**Lipids in human infant feces by C8 reversed-phase LC-MS**

Infant stool from a mother–infant cohort was homogenised and extracted with isopropanol. Lipids were profiled by C8 reversed-phase chromatography with positive-ion mass spectrometry. Samples span time points from around birth to six months of age and are pooled here.

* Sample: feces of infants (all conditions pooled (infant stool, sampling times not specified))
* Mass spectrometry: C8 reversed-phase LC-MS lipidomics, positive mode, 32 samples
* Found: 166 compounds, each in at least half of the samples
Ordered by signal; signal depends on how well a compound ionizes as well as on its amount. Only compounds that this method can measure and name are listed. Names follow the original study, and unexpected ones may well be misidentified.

* CE 18:1
* LPC 16:0
* CE 18:2
* LPC 18:0
* TG 56:3
* PC 32:0
* CE 20:4
* PC 34:1
* CE 22:6
* DG 34:1
* TG 52:3
* Cholesterol
* CE 18:0
* TG 54:4
* CE 16:0
* LPE 20:0
* TG 52:4
* TG 54:5
* TG 54:3
* TG 52:2
* CE 20:3
* DG 36:2
* TG 54:6
* PC 34:3
* MG 18:0
* CE 18:3
* DG 32:0
* DG 34:2
* DG 36:3
* TG 50:2
* CE 22:5
* DG 36:4
* PC 34:0
* CE 16:1
* Cer 18:1;O2/24:0
* TG 50:1
* DG 34:0
* Cer 18:1;O2/24:1
* CE 20:5
* Cer 18:1;O2/16:0
* Cer 18:1;O2/22:0
* LPC 18:1
* PC 30:0
* TG 54:2
* CE 14:0
* DG 30:0
* SM 34:1;O2
* DG 32:1
* DG 36:1
* TG 52:1
* DG 36:0
* PC 34:2
* Coenzyme Q10
* CE 22:4
* LPC 24:0
* PC 36:1
* TG 50:3
* TG 54:7
* SM 40:1;O2
* TG 48:0
* DG 38:5
* SM with a 24:1 acyl chain
* PC 36:2
* TG 52:5
* TG 56:4
* SM with a 24:0 acyl chain
* TG 55:3
* DG 34:3
* 7-Dehydrodesmosterol
* TG 56:7
* Sphingosine
* PC 32:1
* TG 54:1
* PE 36:0
* TG 48:1
* TG 50:0
* PC P-34:1
* TG 56:5
* PE 34:0
* TG 56:2
* LPE 16:0
* SM with a 18:0 acyl chain
* TG 56:6
* SM 38:1;O2
* PC 36:3
* TG 48:2
* DG 38:4
* TG 52:0
* TG 46:0
* TG 56:8
* TG 50:4
* DG 32:2
* PC O-34:3
* PC 34:4
* LPE 18:0
* TG 46:1
* PC 36:4
* Linoleoyl ethanolamide
* LPC 16:1
* TG 52:6
* LPC 18:2
* LPC 14:0
* TG 54:8
* TG 58:8
* PC P-36:4
* TG 51:2
* TG 44:0
* TG 53:2
* PC 36:0
* Palmitoylethanolamide
* TG 48:3
* PC 38:6
* TG 58:9
* MG 16:1
* TG 47:0
* LPC 20:5
* PC P-36:1
* N-Oleoylethanolamine
* TG 51:1
* TG 45:0
* TG 49:1
* TG 47:1
* TG 58:7
* PE 32:1
* TG 53:3
* TG 56:1
* TG 51:3
* TG 46:2
* TG 44:1
* SM with a 22:1 acyl chain
* SM with a 14:0 acyl chain
* TG 42:0
* PC 40:9
* LPE 18:1
* TG 58:10
* PC P-36:3
* TG 49:2
* TG 58:6
* PC P-34:2
* TG 54:9
* PC 38:3
* LPE 22:0
* TG 49:0
* PC O-36:2
* PE 34:2
* PC O-38:6
* TG 50:5
* PC 38:2
* Campesterol
* Coenzyme Q9
* TG 45:1
* TG 47:2
* beta-Sitosterol
* PE 36:4
* TG 60:12
* TG 48:4
* PE 32:0
* TG 56:9
* TG 45:2
* TG 51:0
* TG 44:2
* PC P-38:4
* TG 49:3
* TG 50:6
* TG 46:3
* MG 22:1

Cholesteryl esters, chiefly of oleic and linoleic acid, top the list along with lysophosphatidylcholines, while triglycerides, diglycerides and free cholesterol also rank prominently.